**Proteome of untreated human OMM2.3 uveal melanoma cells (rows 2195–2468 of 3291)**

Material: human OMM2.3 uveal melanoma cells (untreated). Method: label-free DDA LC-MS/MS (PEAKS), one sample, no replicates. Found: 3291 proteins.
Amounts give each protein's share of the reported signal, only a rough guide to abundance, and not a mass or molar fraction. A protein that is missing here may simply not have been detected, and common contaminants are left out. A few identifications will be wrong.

| Gene name | Protein id | Name | Abundance (ppm) |
| --- | --- | --- | --- |
| GTPBP10 | A4D1E9 | GTP-binding protein 10 | 21 |
| LAMTOR3 | Q9UHA4 | Ragulator complex protein LAMTOR3 | 21 |
| MRPL16 | Q9NX20 | Large ribosomal subunit protein uL16m | 21 |
| JPH1 | Q9HDC5 | Junctophilin-1 | 21 |
| NOL9 | Q5SY16 | Polynucleotide 5'-hydroxyl-kinase NOL9 | 20 |
| ACTR1A | P61163 | Alpha-centractin | 20 |
| REXO4 | Q9GZR2 | RNA exonuclease 4 | 20 |
| CYBC1 | Q9BQA9 | Cytochrome b-245 chaperone 1 | 20 |
| BCKDK | O14874 | Branched-chain alpha-ketoacid dehydrogenase kinase | 20 |
| EMC4 | H0YMH5 | ER membrane protein complex subunit 4 | 20 |
| VGF | O15240 | Neurosecretory protein VGF | 20 |
| HSP90AA5P | Q58FG0 | Putative heat shock protein HSP 90-alpha A5 | 20 |
| ALDH4A1 | P30038 | Delta-1-pyrroline-5-carboxylate dehydrogenase, mitochondrial | 20 |
| MAK16 | Q9BXY0 | Protein MAK16 homolog | 20 |
| ARL6IP6 | Q8N6S5 | ADP-ribosylation factor-like protein 6-interacting protein 6 | 20 |
| PPP4R2 | Q9NY27 | Serine/threonine-protein phosphatase 4 regulatory subunit 2 | 20 |
| GDI1 | P31150 | Rab GDP dissociation inhibitor alpha | 20 |
| UFM1 | P61960 | Ubiquitin-fold modifier 1 | 20 |
| PFKL | P17858 | ATP-dependent 6-phosphofructokinase, liver type | 20 |
| TAF15 | A0A075B7D9 | TATA-binding protein-associated factor 2N | 20 |
| RBM19 | Q9Y4C8 | Probable RNA-binding protein 19 | 20 |
| GTF3C4 | Q9UKN8 | General transcription factor 3C polypeptide 4 | 20 |
| CTSL | P07711 | Procathepsin L | 20 |
| TMEM209 | Q96SK2 | Transmembrane protein 209 | 20 |
| PLA2G4A | P47712 | Cytosolic phospholipase A2 | 20 |
| RRAGC | Q9HB90 | Ras-related GTP-binding protein C | 20 |
| NUDCD1 | Q96RS6 | NudC domain-containing protein 1 | 20 |
| SEPT9 | K7EJL9 | Septin-9 | 20 |
| ASH2L | F5H8F7 | Set1/Ash2 histone methyltransferase complex subunit ASH2 | 20 |
| CISD1 | Q9NZ45 | CDGSH iron-sulfur domain-containing protein 1 | 20 |
| PHF3 | Q92576 | PHD finger protein 3 | 19 |
| NT5DC1 | Q5TFE4 | 5'-nucleotidase domain-containing protein 1 | 19 |
| SRSF4 | A0A0D9SEM4 | Serine/arginine-rich-splicing factor 4 | 19 |
| CDK7 | P50613 | Cyclin-dependent kinase 7 | 19 |
| AIFM2 | Q9BRQ8 | Ferroptosis suppressor protein 1 | 19 |
| DDX52 | Q9Y2R4 | Probable ATP-dependent RNA helicase DDX52 | 19 |
| THEM4 | Q5T1C6 | Acyl-coenzyme A thioesterase THEM4 | 19 |
| PIGK | Q92643 | GPI-anchor transamidase | 19 |
| RAB33A | Q14088 | Ras-related protein Rab-33A | 19 |
| FANCI | Q9NVI1 | Fanconi anemia group I protein | 19 |
| PHC3 | Q8NDX5 | Polyhomeotic-like protein 3 | 19 |
| COA4 | Q9NYJ1 | Cytochrome c oxidase assembly factor 4 homolog, mitochondrial | 19 |
| CDK5RAP3 | Q96JB5 | CDK5 regulatory subunit-associated protein 3 | 19 |
| METTL1 | Q9UBP6 | tRNA (guanine-N(7)-)-methyltransferase | 19 |
| SH3GL1 | Q99961 | Endophilin-A2 | 19 |
| DHX36 | Q9H2U1 | ATP-dependent DNA/RNA helicase DHX36 | 19 |
| YIPF3 | Q9GZM5 | Protein YIPF3 | 19 |
| YTHDF2 | Q9Y5A9 | YTH domain-containing family protein 2 | 19 |
| SLC30A1 | Q9Y6M5 | Proton-coupled zinc antiporter SLC30A1 | 19 |
| EIF4A2 | Q14240 | Eukaryotic initiation factor 4A-II | 19 |
| TIMM9 | Q9Y5J7 | Mitochondrial import inner membrane translocase subunit Tim9 | 19 |
| SH3BGRL3 | Q5T123 | SH3 domain-binding glutamic acid-rich-like protein 3 | 19 |
| PAPOLA | G3XAH6 | Poly(A) polymerase alpha | 19 |
| UBR7 | Q8N806 | Putative E3 ubiquitin-protein ligase UBR7 | 19 |
| PRPF38B | Q5VTL8 | Pre-mRNA-splicing factor 38B | 19 |
| KIF2A | O00139 | Kinesin-like protein KIF2A | 19 |
| ENSA | Q5T5H1 | Alpha-endosulfine | 19 |
| AGTRAP | Q6RW13 | Type-1 angiotensin II receptor-associated protein | 19 |
| NDUFV2 | P19404 | NADH dehydrogenase [ubiquinone] flavoprotein 2, mitochondrial | 19 |
| SWAP70 | Q9UH65 | Switch-associated protein 70 | 19 |
| RTF1 | Q92541 | RNA polymerase-associated protein RTF1 homolog | 19 |
| HPCAL1 | P37235 | Hippocalcin-like protein 1 | 19 |
| TNPO3 | E9PFH4 | Transportin-3 | 19 |
| MEAF6 | Q9HAF1 | Chromatin modification-related protein MEAF6 | 19 |
| PLBD2 | Q8NHP8 | Putative phospholipase B-like 2 | 19 |
| NT5DC3 | Q86UY8 | 5'-nucleotidase domain-containing protein 3 | 19 |
| FNDC3A | Q9Y2H6 | Fibronectin type-III domain-containing protein 3A | 19 |
| CD46 | P15529 | Membrane cofactor protein | 18 |
| DIABLO | Q9NR28 | Diablo IAP-binding mitochondrial protein | 18 |
| GTF2H1 | P32780 | General transcription factor IIH subunit 1 | 18 |
| RIOX1 | Q9H6W3 | Ribosomal oxygenase 1 | 18 |
| SRFBP1 | Q8NEF9 | Serum response factor-binding protein 1 | 18 |
| SPOUT1 | Q5T280 | 28S rRNA (uridine-N(3))-methyltransferase | 18 |
| GABPA | Q06546 | GA-binding protein alpha chain | 18 |
| SYNGR2 | O43760 | Synaptogyrin-2 | 18 |
| LMF2 | Q9BU23 | Lipase maturation factor 2 | 18 |
| ALDH16A1 | Q8IZ83 | Aldehyde dehydrogenase family 16 member A1 | 18 |
| STX8 | Q9UNK0 | Syntaxin-8 | 18 |
| TMEM11 | P17152 | Transmembrane protein 11, mitochondrial | 18 |
| HARS2 | A0A2R8Y3N3 | Probable histidine--tRNA ligase mitochondrial | 18 |
| PSPH | C9JBI3 | Phosphoserine phosphatase | 18 |
| ABHD6 | Q9BV23 | Monoacylglycerol lipase ABHD6 | 18 |
| YY1 | P25490 | Transcriptional repressor protein YY1 | 18 |
| HSF1 | E9PMQ6 | Heat shock factor protein 1 | 18 |
| ZFP91 | Q96JP5 | E3 ubiquitin-protein ligase ZFP91 | 18 |
| TIMM29 | Q9BSF4 | Mitochondrial import inner membrane translocase subunit Tim29 | 18 |
| GMPPB | Q9Y5P6 | Mannose-1-phosphate guanylyltransferase catalytic subunit beta | 18 |
| CDIPT | O14735 | CDP-diacylglycerol--inositol 3-phosphatidyltransferase | 18 |
| RPP40 | O75818 | Ribonuclease P protein subunit p40 | 18 |
| MCAT | Q8IVS2 | Malonyl-CoA-acyl carrier protein transacylase, mitochondrial | 18 |
| NDUFAF5 | Q5TEU4 | Arginine-hydroxylase NDUFAF5, mitochondrial | 18 |
| ABHD16A | O95870 | Phosphatidylserine lipase ABHD16A | 18 |
| CEACAM1 | P13688 | Cell adhesion molecule CEACAM1 | 18 |
| EXD2 | Q9NVH0 | Exonuclease 3'-5' domain-containing protein 2 | 18 |
| RRAGA | Q7L523 | Ras-related GTP-binding protein A | 18 |
| SLC39A7 | Q92504 | Zinc transporter SLC39A7 | 18 |
| RAMACL | A0A3B3IU46 | RNA guanine-N7 methyltransferase-activating subunit-like protein | 18 |
| MBD2 | Q9UBB5 | Methyl-CpG-binding domain protein 2 | 18 |
| METAP1 | P53582 | Methionine aminopeptidase 1 | 18 |
| LSM2 | Q9Y333 | U6 snRNA-associated Sm-like protein LSm2 | 17 |
| PRKAG1 | P54619 | 5'-AMP-activated protein kinase subunit gamma-1 | 17 |
| SOX6 | P35712 | Transcription factor SOX-6 | 17 |
| IGSF8 | Q969P0 | Immunoglobulin superfamily member 8 | 17 |
| PNO1 | Q9NRX1 | RNA-binding protein PNO1 | 17 |
| HMGB3 | E7ES08 | High mobility group protein B3 | 17 |
| SCAMP1 | O15126 | Secretory carrier-associated membrane protein 1 | 17 |
| TMEM201 | H0Y4R5 | Transmembrane protein 201 | 17 |
| CNIH4 | A6NLH6 | Protein cornichon homolog 4 | 17 |
| MT-ND5 | P03915 | NADH-ubiquinone oxidoreductase chain 5 | 17 |
| TSR1 | Q2NL82 | Pre-rRNA-processing protein TSR1 homolog | 17 |
| PNPLA6 | A0A384DVU0 | Neuropathy target esterase | 17 |
| CPPED1 | Q9BRF8 | Serine/threonine-protein phosphatase CPPED1 | 17 |
| RAD50 | Q92878 | DNA repair protein RAD50 | 17 |
| POLD3 | Q15054 | DNA polymerase delta subunit 3 | 17 |
| CD320 | Q9NPF0 | CD320 antigen | 17 |
| MAFG | O15525 | Transcription factor MafG | 17 |
| POLR1D | P0DPB6 | DNA-directed RNA polymerases I and III subunit RPAC2 | 17 |
| SKIC3 | Q6PGP7 | Superkiller complex protein 3 | 17 |
| SLC25A10 | Q9UBX3 | Mitochondrial dicarboxylate carrier | 17 |
| RBM42 | K7EQ03 | RNA-binding protein 42 | 17 |
| MYG1 | Q9HB07 | MYG1 exonuclease | 17 |
| RP2 | O75695 | Protein XRP2 | 17 |
| SYVN1 | Q86TM6 | E3 ubiquitin-protein ligase synoviolin | 17 |
| NRAS | P01111 | GTPase NRas | 17 |
| HDHD3 | Q9BSH5 | Haloacid dehalogenase-like hydrolase domain-containing protein 3 | 17 |
| RSL24D1 | Q9UHA3 | Probable ribosome biogenesis protein RLP24 | 17 |
| ITGA6 | P23229 | Integrin alpha-6 | 17 |
| RPL26L1 | Q9UNX3 | Ribosomal protein uL24-like | 17 |
| DAXX | Q9UER7 | Death domain-associated protein 6 | 17 |
| IMPA1 | P29218 | Inositol monophosphatase 1 | 16 |
| NACC1 | Q96RE7 | Nucleus accumbens-associated protein 1 | 16 |
| GRB2 | P62993 | Growth factor receptor-bound protein 2 | 16 |
| CPD | O75976 | Carboxypeptidase D | 16 |
| FAF1 | Q9UNN5 | FAS-associated factor 1 | 16 |
| COA6 | Q5JTJ3 | Cytochrome c oxidase assembly factor 6 homolog | 16 |
| DIAPH1 | O60610 | Protein diaphanous homolog 1 | 16 |
| NDUFB8 | O95169 | NADH dehydrogenase [ubiquinone] 1 beta subcomplex subunit 8, mitochondrial | 16 |
| APRT | H3BQB1 | Adenine phosphoribosyltransferase | 16 |
| RBBP5 | Q15291 | Retinoblastoma-binding protein 5 | 16 |
| STAG3 | Q9UJ98 | Cohesin subunit SA-3 | 16 |
| ITGA2 | P17301 | Integrin alpha-2 | 16 |
| ROCK2 | O75116 | Rho-associated protein kinase 2 | 16 |
| CTSH | A0A087X0D5 | Pro-cathepsin H | 16 |
| HEBP1 | Q9NRV9 | Heme-binding protein 1 | 16 |
| LIG1 | P18858 | DNA ligase 1 | 16 |
| SLC4A2 | P04920 | Anion exchange protein 2 | 16 |
| NOC3L | Q8WTT2 | Nucleolar complex protein 3 homolog | 16 |
| SEC31A | O94979 | Protein transport protein Sec31A | 16 |
| DUSP3 | P51452 | Dual specificity protein phosphatase 3 | 16 |
| BRD1 | O95696 | Bromodomain-containing protein 1 | 16 |
| ISY1 | Q9ULR0 | Pre-mRNA-splicing factor ISY1 homolog | 16 |
| UBL5 | Q9BZL1 | Ubiquitin-like protein 5 | 16 |
| MORF4L2 | Q15014 | Mortality factor 4-like protein 2 | 16 |
| MTA3 | D6W5A2 | Metastasis associated 1 family member 3 isoform CRA_a | 16 |
| AP1G1 | O43747 | AP-1 complex subunit gamma-1 | 16 |
| INA | Q16352 | Alpha-internexin | 16 |
| NELFCD | Q8IXH7 | Negative elongation factor C/D | 16 |
| ARSA | P15289 | Arylsulfatase A | 16 |
| NDUFA12 | Q9UI09 | NADH dehydrogenase [ubiquinone] 1 alpha subcomplex subunit 12 | 16 |
| SNTB1 | Q13884 | Beta-1-syntrophin | 16 |
| POLA2 | Q14181 | DNA polymerase alpha subunit B | 16 |
| EPS8 | Q12929 | Epidermal growth factor receptor kinase substrate 8 | 16 |
| ISCU | Q9H1K1 | Iron-sulfur cluster assembly enzyme ISCU | 16 |
| MRPL2 | Q5T653 | Large ribosomal subunit protein uL2m | 16 |
| CUX1 | A0A2R8Y852 | Homeobox protein cut-like | 16 |
| COX15 | Q7KZN9 | Heme A synthase COX15 | 16 |
| MRPL13 | E5RJI7 | 39S ribosomal protein L13 mitochondrial | 16 |
| A0A3B3IRX1 | A0A3B3IRX1 | Uncharacterized protein | 16 |
| IRGQ | Q8WZA9 | Immunity-related GTPase family Q protein | 16 |
| BLMH | Q13867 | Bleomycin hydrolase | 16 |
| SKIC2 | Q15477 | Superkiller complex protein 2 | 16 |
| STX5 | Q13190 | Syntaxin-5 | 16 |
| TMEM41B | Q5BJD5 | Transmembrane protein 41B | 16 |
| AP2S1 | P53680 | AP-2 complex subunit sigma | 15 |
| ECSIT | Q9BQ95 | Evolutionarily conserved signaling intermediate in Toll pathway, mitochondrial | 15 |
| UAP1L1 | Q3KQV9 | UDP-N-acetylhexosamine pyrophosphorylase-like protein 1 | 15 |
| GPS1 | C9JFE4 | COP9 signalosome complex subunit 1 | 15 |
| UBE4B | O95155 | Ubiquitin conjugation factor E4 B | 15 |
| TWF2 | Q6IBS0 | Twinfilin-2 | 15 |
| VRK2 | Q86Y07 | Serine/threonine-protein kinase VRK2 | 15 |
| NOP9 | Q86U38 | Nucleolar protein 9 | 15 |
| WDR74 | Q6RFH5 | WD repeat-containing protein 74 | 15 |
| PIN1 | Q13526 | Peptidyl-prolyl cis-trans isomerase NIMA-interacting 1 | 15 |
| NEPRO | Q6NW34 | Nucleolus and neural progenitor protein | 15 |
| TXNDC17 | Q9BRA2 | Thioredoxin domain-containing protein 17 | 15 |
| GSTK1 | E9PFN5 | Glutathione S-transferase kappa | 15 |
| P2RX7 | Q99572 | P2X purinoceptor 7 | 15 |
| GHITM | Q9H3K2 | Growth hormone-inducible transmembrane protein | 15 |
| COA7 | Q96BR5 | Cytochrome c oxidase assembly factor 7 | 15 |
| PRAF2 | O60831 | PRA1 family protein 2 | 15 |
| SUPT4H1 | D3DTZ5 | Suppressor of Ty 4 homolog 1 (S. cerevisiae) isoform CRA_b | 15 |
| GRN | K7EKL3 | Granulins | 15 |
| CAPN2 | P17655 | Calpain-2 catalytic subunit | 15 |
| PPDPF | Q9H3Y8 | Pancreatic progenitor cell differentiation and proliferation factor | 15 |
| ACBD5 | B7Z2R7 | Acyl-CoA-binding domain-containing protein 5 | 15 |
| APP | A0A0A0MRG2 | Amyloid-beta precursor protein | 15 |
| SAR1A | Q9NR31 | Small COPII coat GTPase SAR1A | 15 |
| VBP1 | P61758 | Prefoldin subunit 3 | 15 |
| GPX4 | K7ERP4 | Glutathione peroxidase | 15 |
| GTF3C5 | Q9Y5Q8 | General transcription factor 3C polypeptide 5 | 15 |
| TMEM87A | Q8NBN3 | Transmembrane protein 87A | 15 |
| LSM12 | Q3MHD2 | Protein LSM12 | 15 |
| MAPK3 | P27361 | Mitogen-activated protein kinase 3 | 15 |
| TMEM245 | Q9H330 | Transmembrane protein 245 | 15 |
| ARMC9 | A0A2Q3DP09 | LisH domain-containing protein ARMC9 | 15 |
| POM121C | A8CG34 | Nuclear envelope pore membrane protein POM 121C | 15 |
| EHMT2 | A0A0G2JIS2 | Histone-lysine N-methyltransferase EHMT2 | 15 |
| RAB4A | P20338 | Ras-related protein Rab-4A | 15 |
| CA14 | U3KPU6 | Carbonic anhydrase 14 | 15 |
| FXR2 | P51116 | RNA-binding protein FXR2 | 15 |
| RPS19BP1 | Q86WX3 | Active regulator of SIRT1 | 15 |
| YIPF5 | Q969M3 | Protein YIPF5 | 15 |
| MRPL30 | Q8TCC3 | Large ribosomal subunit protein uL30m | 15 |
| FHIP2A | Q5W0V3 | FHF complex subunit HOOK interacting protein 2A | 15 |
| SUZ12 | J3QQW9 | Polycomb protein SUZ12 | 15 |
| RAP1A | P62834 | Ras-related protein Rap-1A | 15 |
| SORBS2 | O94875 | Sorbin and SH3 domain-containing protein 2 | 15 |
| PABPC4 | B1ANR0 | Polyadenylate-binding protein | 15 |
| BRI3BP | Q8WY22 | BRI3-binding protein | 15 |
| GTF3C3 | Q9Y5Q9 | General transcription factor 3C polypeptide 3 | 15 |
| RBM5 | P52756 | RNA-binding protein 5 | 15 |
| ENG | P17813 | Endoglin | 15 |
| MRPL49 | Q13405 | Large ribosomal subunit protein mL49 | 14 |
| TSNAX | Q99598 | Translin-associated protein X | 14 |
| VIRMA | Q69YN4 | Protein virilizer homolog | 14 |
| TCIRG1 | Q13488 | V-type proton ATPase 116 kDa subunit a 3 | 14 |
| ODR4 | Q5SWX8 | Protein odr-4 homolog | 14 |
| TRMT1 | Q9NXH9 | tRNA (guanine(26)-N(2))-dimethyltransferase | 14 |
| DDX50 | A0A087WVC1 | ATP-dependent RNA helicase DDX50 | 14 |
| TSG101 | F5H442 | Tumor susceptibility gene 101 protein | 14 |
| TM7SF3 | F5GWC3 | Transmembrane 7 superfamily member 3 | 14 |
| SPECC1L | Q69YQ0 | Cytospin-A | 14 |
| PALS2 | Q9NZW5 | Protein PALS2 | 14 |
| RDX | P35241 | Radixin | 14 |
| SLC7A1 | P30825 | High affinity cationic amino acid transporter 1 | 14 |
| CLN5 | A0A1B0GWI2 | Ceroid-lipofuscinosis neuronal protein 5 | 14 |
| PRORP | O15091 | Mitochondrial ribonuclease P catalytic subunit | 14 |
| NUFIP2 | Q7Z417 | FMR1-interacting protein NUFIP2 | 14 |
| CHD3 | Q12873 | Chromodomain-helicase-DNA-binding protein 3 | 14 |
| DDR2 | Q16832 | Discoidin domain-containing receptor 2 | 14 |
| SH3GLB1 | Q9Y371 | Endophilin-B1 | 14 |
| COX20 | Q5RI15 | Cytochrome c oxidase assembly protein COX20, mitochondrial | 14 |
| SDE2 | Q6IQ49 | Splicing regulator SDE2 | 14 |
| LRRC40 | Q9H9A6 | Leucine-rich repeat-containing protein 40 | 14 |
| KIF22 | H3BRB3 | Kinesin-like protein | 14 |
| SPTLC2 | O15270 | Serine palmitoyltransferase 2 | 14 |
| TEAD1 | P28347 | Transcriptional enhancer factor TEF-1 | 14 |
| YKT6 | O15498 | Synaptobrevin homolog YKT6 | 14 |
| RAB9A | P51151 | Ras-related protein Rab-9A | 14 |
| MAP2K3 | P46734 | Dual specificity mitogen-activated protein kinase kinase 3 | 14 |
| MRPL18 | Q9H0U6 | Large ribosomal subunit protein uL18m | 14 |
| MIA2 | G3V599 | Melanoma inhibitory activity protein 2 | 14 |
| ARHGAP1 | Q07960 | Rho GTPase-activating protein 1 | 14 |
| HSDL1 | Q3SXM5 | Inactive hydroxysteroid dehydrogenase-like protein 1 | 14 |
| NAA50 | C9J5D1 | N-alpha-acetyltransferase 50 | 14 |
| SLC38A2 | Q96QD8 | Sodium-coupled neutral amino acid symporter 2 | 14 |
| MCCC1 | F5GYT8 | Methylcrotonoyl-CoA carboxylase subunit alpha mitochondrial | 14 |
| SRP19 | A0A087WYR0 | Signal recognition particle 19 kDa protein | 14 |
| RBFOX1 | A0A087X2B1 | RNA binding protein fox-1 homolog | 14 |
| BCCIP | Q9P287 | BRCA2 and CDKN1A-interacting protein | 14 |
| SLC5A6 | Q9Y289 | Sodium-dependent multivitamin transporter | 14 |
| GEMIN5 | Q8TEQ6 | Gem-associated protein 5 | 14 |
| INPPL1 | O15357 | Phosphatidylinositol 3,4,5-trisphosphate 5-phosphatase 2 | 14 |
| CLUH | I3L2B0 | Clustered mitochondria protein homolog | 14 |
| ADAM9 | Q13443 | Disintegrin and metalloproteinase domain-containing protein 9 | 14 |
| ZFPL1 | O95159 | Zinc finger protein-like 1 | 13 |
| CENPB | P07199 | Major centromere autoantigen B | 13 |
| ABCC1 | I3L4X2 | Multidrug resistance-associated protein 1 | 13 |
| MFSD1 | Q9H3U5 | Lysosomal dipeptide transporter MFSD1 | 13 |
| RAB3A | P20336 | Ras-related protein Rab-3A | 13 |
| ZC3H15 | Q8WU90 | Zinc finger CCCH domain-containing protein 15 | 13 |
| YTHDC2 | Q9H6S0 | 3'-5' RNA helicase YTHDC2 | 13 |
| IPO4 | Q8TEX9 | Importin-4 | 13 |
| GUK1 | Q16774 | Guanylate kinase | 13 |